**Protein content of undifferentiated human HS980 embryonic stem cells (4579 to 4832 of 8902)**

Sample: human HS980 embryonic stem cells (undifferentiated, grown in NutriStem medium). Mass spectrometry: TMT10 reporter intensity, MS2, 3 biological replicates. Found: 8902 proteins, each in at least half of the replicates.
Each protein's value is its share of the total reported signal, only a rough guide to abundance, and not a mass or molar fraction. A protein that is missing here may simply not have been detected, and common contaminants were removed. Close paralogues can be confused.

rank,gene,protein_id,protein,share (ppm)
4579,POLG,P54098,DNA polymerase subunit gamma-1,41
4580,MINPP1,Q9UNW1,Multiple inositol polyphosphate phosphatase 1,40
4581,EFR3A,Q14156,Protein EFR3 homolog A,40
4582,G6PC3,Q9BUM1,Glucose-6-phosphatase 3,40
4583,ARL1,P40616,ADP-ribosylation factor-like protein 1,40
4584,GUK1,B1ANH0,Guanylate kinase,40
4585,SYPL1,Q16563,Synaptophysin-like protein 1,40
4586,DHX34,Q14147,Probable ATP-dependent RNA helicase DHX34,40
4587,PTBP3,O95758,Polypyrimidine tract-binding protein 3,40
4588,COPS7B,Q9H9Q2,COP9 signalosome complex subunit 7b,40
4589,TAF10,Q12962,Transcription initiation factor TFIID subunit 10,40
4590,WDFY3,Q8IZQ1,WD repeat and FYVE domain-containing protein 3,40
4591,FAM91A1,Q658Y4,Protein FAM91A1,40
4592,FAM76B,Q5HYJ3,Protein FAM76B,40
4593,DPY19L1,Q2PZI1,Protein C-mannosyl-transferase DPY19L1,40
4594,SMAD2,Q15796,Mothers against decapentaplegic homolog 2,40
4595,ODR4,Q5SWX8,Protein odr-4 homolog,40
4596,PCCB,P05166,"Propionyl-CoA carboxylase beta chain, mitochondrial",40
4597,MPP1,Q00013,55 kDa erythrocyte membrane protein,40
4598,DGKA,P23743,Diacylglycerol kinase alpha,40
4599,SYN1,P17600,Synapsin-1,40
4600,FDX1,P10109,"Adrenodoxin, mitochondrial",40
4601,AMOTL2,Q9Y2J4,Angiomotin-like protein 2,40
4602,TAF9B,Q9HBM6,Transcription initiation factor TFIID subunit 9B,40
4603,WNK2,Q9Y3S1,Serine/threonine-protein kinase WNK2,40
4604,HAUS4,Q9H6D7,HAUS augmin-like complex subunit 4,40
4605,UBN2,Q6ZU65,Ubinuclein-2,40
4606,CHMP6,Q96FZ7,Charged multivesicular body protein 6,40
4607,ALDOB,P05062,Fructose-bisphosphate aldolase B,40
4608,RNF25,Q96BH1,E3 ubiquitin-protein ligase RNF25,40
4609,GLTP,Q9NZD2,Glycolipid transfer protein,40
4610,MED4,Q9NPJ6,Mediator of RNA polymerase II transcription subunit 4,40
4611,GUSB,P08236,Beta-glucuronidase,40
4612,TSTD2,Q5T7W7,Thiosulfate sulfurtransferase/rhodanese-like domain-containing protein 2,40
4613,MAPKAPK3,Q16644,MAP kinase-activated protein kinase 3,40
4614,NAPRT,Q6XQN6,Nicotinate phosphoribosyltransferase,40
4615,MIER1,Q8N108,Mesoderm induction early response protein 1,40
4616,NADK,O95544,NAD kinase,40
4617,BLVRB,P30043,Flavin reductase (NADPH),40
4618,CTNNAL1,Q9UBT7,Alpha-catulin,40
4619,INTS10,Q9NVR2,Integrator complex subunit 10,40
4620,CCDC141,Q6ZP82,Coiled-coil domain-containing protein 141,40
4621,MPI,P34949,Mannose-6-phosphate isomerase,40
4622,LRRC57,Q8N9N7,Leucine-rich repeat-containing protein 57,40
4623,UFM1,P61960,Ubiquitin-fold modifier 1,40
4624,ABLIM3,O94929,Actin-binding LIM protein 3,40
4625,UQCC1,Q9NVA1,Ubiquinol-cytochrome c reductase complex assembly factor 1,40
4626,CYBC1,Q9BQA9,Cytochrome b-245 chaperone 1,40
4627,JADE1,Q6IE81,Protein Jade-1,40
4628,SNX18,Q96RF0,Sorting nexin-18,40
4629,TMCO1,Q9UM00,Calcium load-activated calcium channel,40
4630,ADPGK,Q9BRR6,ADP-dependent glucokinase,40
4631,IMPACT,Q9P2X3,Protein IMPACT,40
4632,KCTD10,Q9H3F6,BTB/POZ domain-containing adapter for CUL3-mediated RhoA degradation protein 3,40
4633,S100A4,P26447,Protein S100-A4,40
4634,NUBP2,Q9Y5Y2,Cytosolic Fe-S cluster assembly factor NUBP2,40
4635,SIPA1L3,O60292,Signal-induced proliferation-associated 1-like protein 3,40
4636,ATP13A3,Q9H7F0,Polyamine-transporting ATPase 13A3,39
4637,TBPL1,P62380,TATA box-binding protein-like 1,39
4638,CASP2,P42575,Caspase-2,39
4639,VPS26B,Q4G0F5,Vacuolar protein sorting-associated protein 26B,39
4640,PLBD1,Q6P4A8,Phospholipase B-like 1,39
4641,CD81,P60033,CD81 antigen,39
4642,SESN3,P58005,Sestrin-3,39
4643,ACTR5,Q9H9F9,Actin-related protein 5,39
4644,HEATR6,Q6AI08,HEAT repeat-containing protein 6,39
4645,COQ8B,Q96D53,"Atypical kinase COQ8B, mitochondrial",39
4646,RDH14,Q9HBH5,Retinol dehydrogenase 14,39
4647,HAUS7,Q99871,HAUS augmin-like complex subunit 7,39
4648,MOB2,Q70IA6,MOB kinase activator 2,39
4649,RANBP9,Q96S59,Ran-binding protein 9,39
4650,SYNE3,Q6ZMZ3,Nesprin-3,39
4651,DVL3,Q92997,Segment polarity protein dishevelled homolog DVL-3,39
4652,GCFC2,P16383,Intron Large complex component GCFC2,39
4653,FARS2,O95363,"Phenylalanine--tRNA ligase, mitochondrial",39
4654,FAM83B,Q5T0W9,Protein FAM83B,39
4655,PRSS23,O95084,Serine protease 23,39
4656,NME4,O00746,"Nucleoside diphosphate kinase, mitochondrial",39
4657,TSEN2,Q8NCE0,tRNA-splicing endonuclease subunit Sen2,39
4658,GOLT1B,Q9Y3E0,Vesicle transport protein GOT1B,39
4659,FADD,Q13158,FAS-associated death domain protein,39
4660,DDX49,Q9Y6V7,Probable ATP-dependent RNA helicase DDX49,39
4661,CHLSN,Q9BRJ6,Protein cholesin,39
4662,AURKB,Q96GD4,Aurora kinase B,39
4663,GBP1,P32455,Guanylate-binding protein 1,39
4664,SOWAHC,Q53LP3,Ankyrin repeat domain-containing protein SOWAHC,39
4665,FBXO38,Q6PIJ6,F-box only protein 38,39
4666,MAST2,Q6P0Q8,Microtubule-associated serine/threonine-protein kinase 2,39
4667,MSRA,Q9UJ68,Mitochondrial peptide methionine sulfoxide reductase,39
4668,MED27,Q6P2C8,Mediator of RNA polymerase II transcription subunit 27,39
4669,CERS6/CERS5,Q6ZMG9,Ceramide synthase 6,39
4670,ATP6V1F,Q16864,V-type proton ATPase subunit F,39
4671,DUS3L,Q96G46,tRNA-dihydrouridine(47) synthase [NAD(P)(+)]-like,39
4672,KBTBD4,Q9NVX7,Kelch repeat and BTB domain-containing protein 4,39
4673,XXYLT1,Q8NBI6,Xyloside xylosyltransferase 1,39
4674,THAP11,Q96EK4,THAP domain-containing protein 11,39
4675,COASY,Q13057,Bifunctional coenzyme A synthase,39
4676,DNAJC17,Q9NVM6,DnaJ homolog subfamily C member 17,39
4677,HSD17B11,Q8NBQ5,Estradiol 17-beta-dehydrogenase 11,39
4678,VASN,Q6EMK4,Vasorin,39
4679,OARD1,Q9Y530,ADP-ribose glycohydrolase OARD1,39
4680,ADISSP,Q9GZN8,Adipose-secreted signaling protein,39
4681,HELZ2,Q9BYK8,3'-5' exoribonuclease HELZ2,39
4682,UBL5,Q9BZL1,Ubiquitin-like protein 5,39
4683,MED18,Q9BUE0,Mediator of RNA polymerase II transcription subunit 18,39
4684,SPARC,P09486,SPARC,39
4685,MRPL41,Q8IXM3,Large ribosomal subunit protein mL41,39
4686,DNAJC16,Q9Y2G8,DnaJ homolog subfamily C member 16,39
4687,FBXO28,Q9NVF7,F-box only protein 28,38
4688,ZNF22,P17026,Zinc finger protein 22,38
4689,COA7,Q96BR5,Cytochrome c oxidase assembly factor 7,38
4690,UBAP1,Q9NZ09,Ubiquitin-associated protein 1,38
4691,NGLY1,Q96IV0,Peptide-N(4)-(N-acetyl-beta-glucosaminyl)asparagine amidase,38
4692,CDK5,Q00535,Cyclin-dependent kinase 5,38
4693,PCBP3,P57721,Poly(rC)-binding protein 3,38
4694,SOX15,O60248,Transcription factor SOX-15,38
4695,GALM,Q96C23,Galactose mutarotase,38
4696,PDZRN3,Q9UPQ7,E3 ubiquitin-protein ligase PDZRN3,38
4697,RAB5B,P61020,Ras-related protein Rab-5B,38
4698,PRTFDC1,Q9NRG1,Phosphoribosyltransferase domain-containing protein 1,38
4699,NTMT1,Q9BV86,N-terminal Xaa-Pro-Lys N-methyltransferase 1,38
4700,EMC4,Q5J8M3,ER membrane protein complex subunit 4,38
4701,SIN3B,O75182,Paired amphipathic helix protein Sin3b,38
4702,MAOA,P21397,Amine oxidase [flavin-containing] A,38
4703,PRAF2,O60831,PRA1 family protein 2,38
4704,ABCG2,Q9UNQ0,Broad substrate specificity ATP-binding cassette transporter ABCG2,38
4705,KLHL7,Q8IXQ5,Kelch-like protein 7,38
4706,CTSZ,Q9UBR2,Cathepsin Z,38
4707,GAA,P10253,Lysosomal alpha-glucosidase,38
4708,LACTB2,Q53H82,Endoribonuclease LACTB2,38
4709,MRPL16,Q9NX20,Large ribosomal subunit protein uL16m,38
4710,MIS12,Q9H081,Protein MIS12 homolog,38
4711,DNAJB4,Q9UDY4,DnaJ homolog subfamily B member 4,38
4712,OCLN,Q16625,Occludin,38
4713,ESS2,Q96DF8,Splicing factor ESS-2 homolog,38
4714,RIPK2,O43353,Receptor-interacting serine/threonine-protein kinase 2,38
4715,TMEM205,Q6UW68,Transmembrane protein 205,38
4716,CEP85,Q6P2H3,Centrosomal protein of 85 kDa,38
4717,GINS1,Q14691,DNA replication complex GINS protein PSF1,38
4718,ATG2A,Q2TAZ0,Autophagy-related protein 2 homolog A,38
4719,NHEJ1,Q9H9Q4,Non-homologous end-joining factor 1,38
4720,PIKFYVE,Q9Y2I7,1-phosphatidylinositol 3-phosphate 5-kinase,38
4721,POLR2F,P61218,"DNA-directed RNA polymerases I, II, and III subunit RPABC2",38
4722,FAM111B,Q6SJ93,Serine protease FAM111B,38
4723,MTMR14,Q8NCE2,"Phosphatidylinositol-3,5-bisphosphate 3-phosphatase MTMR14",38
4724,MAP4K5,Q9Y4K4,Mitogen-activated protein kinase kinase kinase kinase 5,38
4725,WDR45B,Q5MNZ6,WD repeat domain phosphoinositide-interacting protein 3,38
4726,MRTFA,Q969V6,Myocardin-related transcription factor A,38
4727,RAD51,Q06609,DNA repair protein RAD51 homolog 1,38
4728,NLGN4X/NLGN4Y,Q8N0W4,"Neuroligin-4, X-linked",38
4729,SELENOS,Q9BQE4,Selenoprotein S,38
4730,RPUSD4,Q96CM3,"Pseudouridylate synthase RPUSD4, mitochondrial",38
4731,MYL9,P24844,Myosin regulatory light polypeptide 9,38
4732,CDC7,O00311,Cell division cycle 7-related protein kinase,38
4733,CLCN7,P51798,H(+)/Cl(-) exchange transporter 7,38
4734,SYT6,Q5T7P8,Synaptotagmin-6,38
4735,FTSJ1,Q9UET6,tRNA (cytidine(32)/guanosine(34)-2'-O)-methyltransferase,38
4736,HMGXB4,Q9UGU5,HMG domain-containing protein 4,38
4737,VPS52,Q8N1B4,Vacuolar protein sorting-associated protein 52 homolog,38
4738,OTUD7B,Q6GQQ9,OTU domain-containing protein 7B,38
4739,WDR37,Q9Y2I8,WD repeat-containing protein 37,37
4740,AP2S1,P53680,AP-2 complex subunit sigma,37
4741,CD47,Q08722,Leukocyte surface antigen CD47,37
4742,ART4,Q93070,Ecto-ADP-ribosyltransferase 4,37
4743,ABCC5,O15440,ATP-binding cassette sub-family C member 5,37
4744,TMA16,Q96EY4,Translation machinery-associated protein 16,37
4745,RAB39A,Q14964,Ras-related protein Rab-39A,37
4746,PLEKHA7,Q6IQ23,Pleckstrin homology domain-containing family A member 7,37
4747,MYH11,P35749,Myosin-11,37
4748,TIMM17B,O60830,Mitochondrial import inner membrane translocase subunit Tim17-B,37
4749,KDM4B,O94953,Lysine-specific demethylase 4B,37
4750,ISOC1,Q96CN7,Isochorismatase domain-containing protein 1,37
4751,TRIM27,P14373,Zinc finger protein RFP,37
4752,MRPL40,Q9NQ50,Large ribosomal subunit protein mL40,37
4753,WFS1,O76024,Wolframin,37
4754,LAMTOR1,Q6IAA8,Ragulator complex protein LAMTOR1,37
4755,METTL15,A6NJ78,12S rRNA N(4)-cytidine methyltransferase METTL15,37
4756,DOHH,Q9BU89,Deoxyhypusine hydroxylase,37
4757,DTX3L,Q8TDB6,E3 ubiquitin-protein ligase DTX3L,37
4758,FKBP9,O95302,Peptidyl-prolyl cis-trans isomerase FKBP9,37
4759,RRAGA/RRAGB,Q7L523,Ras-related GTP-binding protein A,37
4760,NANOG/NANOGP1/NANOGP8,Q9H9S0,Homeobox protein NANOG,37
4761,CA12,O43570,Carbonic anhydrase 12,37
4762,ANP32E,Q9BTT0,Acidic leucine-rich nuclear phosphoprotein 32 family member E,37
4763,PRR12,Q9ULL5,Proline-rich protein 12,37
4764,MED6,O75586,Mediator of RNA polymerase II transcription subunit 6,37
4765,CKS2,P33552,Cyclin-dependent kinases regulatory subunit 2,37
4766,SELENOF,O60613,Selenoprotein F,37
4767,ARFGEF3,Q5TH69,Brefeldin A-inhibited guanine nucleotide-exchange protein 3,37
4768,FLRT3,Q9NZU0,Leucine-rich repeat transmembrane protein FLRT3,37
4769,SSR3,Q9UNL2,Translocon-associated protein subunit gamma,37
4770,BOD1,Q96IK1,Biorientation of chromosomes in cell division protein 1,37
4771,SEPTIN6,Q14141,Septin-6,37
4772,FIS1,Q9Y3D6,Mitochondrial fission 1 protein,37
4773,SLC7A8,Q9UHI5,Large neutral amino acids transporter small subunit 2,37
4774,VANGL1,Q8TAA9,Vang-like protein 1,37
4775,GPC3,P51654,Glypican-3,37
4776,MRPL30,Q8TCC3,Large ribosomal subunit protein uL30m,37
4777,COQ8A,Q8NI60,"Atypical kinase COQ8A, mitochondrial",37
4778,IRF6,O14896,Interferon regulatory factor 6,37
4779,TIMM8A,O60220,Mitochondrial import inner membrane translocase subunit Tim8 A,37
4780,LRG1,P02750,Leucine-rich alpha-2-glycoprotein,37
4781,PEX3,P56589,Peroxisomal biogenesis factor 3,37
4782,MRPL27,Q9P0M9,Large ribosomal subunit protein bL27m,37
4783,BACH1,O14867,Transcription regulator protein BACH1,37
4784,LAMTOR5,O43504,Ragulator complex protein LAMTOR5,37
4785,MICAL2,O94851,[F-actin]-monooxygenase MICAL2,37
4786,DNTTIP1,Q9H147,Deoxynucleotidyltransferase terminal-interacting protein 1,37
4787,WWC2,Q6AWC2,Protein WWC2,37
4788,NIPSNAP2,O75323,Protein NipSnap homolog 2,37
4789,MICU2,Q8IYU8,"Calcium uptake protein 2, mitochondrial",37
4790,NDE1,Q9NXR1,Nuclear distribution protein nudE homolog 1,37
4791,RABL2B/RABL2A,Q9UNT1,Rab-like protein 2B,37
4792,MAP1LC3B/MAP1LC3B2,Q9GZQ8,Microtubule-associated protein 1 light chain 3 beta,37
4793,CUL7,Q14999,Cullin-7,36
4794,SIRT5,Q9NXA8,"NAD-dependent protein deacylase sirtuin-5, mitochondrial",36
4795,ELMOD2,Q8IZ81,ELMO domain-containing protein 2,36
4796,BRCA2,P51587,Breast cancer type 2 susceptibility protein,36
4797,CBFB,Q13951,Core-binding factor subunit beta,36
4798,PIBF1,Q8WXW3,Progesterone-induced-blocking factor 1,36
4799,ZNF608,Q9ULD9,Zinc finger protein 608,36
4800,EXOG,Q9Y2C4,"Nuclease EXOG, mitochondrial",36
4801,ITPRID2,P28290,Protein ITPRID2,36
4802,RALB,P11234,Ras-related protein Ral-B,36
4803,MRPS26,Q9BYN8,Small ribosomal subunit protein mS26,36
4804,AP4E1,Q9UPM8,AP-4 complex subunit epsilon-1,36
4805,AGPAT1,Q99943,1-acyl-sn-glycerol-3-phosphate acyltransferase alpha,36
4806,GNG12,Q9UBI6,Guanine nucleotide-binding protein G(I)/G(S)/G(O) subunit gamma-12,36
4807,HIRIP3,Q9BW71,HIRA-interacting protein 3,36
4808,MRPL57,Q9BQC6,Large ribosomal subunit protein mL63,36
4809,TEX2,Q8IWB9,Testis-expressed protein 2,36
4810,NAB2,Q15742,NGFI-A-binding protein 2,36
4811,PHYH,O14832,"Phytanoyl-CoA dioxygenase, peroxisomal",36
4812,UXT,Q9UBK9,Protein UXT,36
4813,HAUS2,Q9NVX0,HAUS augmin-like complex subunit 2,36
4814,PIMREG,Q9BSJ6,Protein PIMREG,36
4815,HMG20A,Q9NP66,High mobility group protein 20A,36
4816,WDR55,Q9H6Y2,WD repeat-containing protein 55,36
4817,MED22,Q15528,Mediator of RNA polymerase II transcription subunit 22,36
4818,RBM41,Q96IZ5,RNA-binding protein 41,36
4819,TMEM109,Q9BVC6,Voltage-gated monoatomic cation channel TMEM109,36
4820,GPR108,Q9NPR9,Protein GPR108,36
4821,USP33,Q8TEY7,Ubiquitin carboxyl-terminal hydrolase 33,36
4822,POLE3,Q9NRF9,DNA polymerase epsilon subunit 3,36
4823,GFER,P55789,FAD-linked sulfhydryl oxidase ALR,36
4824,ZNG1B/ZNG1E/ZNG1C,Q8IUF1,Zinc-regulated GTPase metalloprotein activator 1B,36
4825,ZHX2,Q9Y6X8,Zinc fingers and homeoboxes protein 2,36
4826,IQSEC2,Q5JU85,IQ motif and SEC7 domain-containing protein 2,36
4827,BICD1,Q96G01,Protein bicaudal D homolog 1,36
4828,EPB41L1,Q9H4G0,Band 4.1-like protein 1,36
4829,CENPU,Q71F23,Centromere protein U,36
4830,CRYZL1,O95825,Quinone oxidoreductase-like protein 1,36
4831,PLXNB1,O43157,Plexin-B1,36
4832,VPS35L,Q7Z3J2,VPS35 endosomal protein-sorting factor-like,36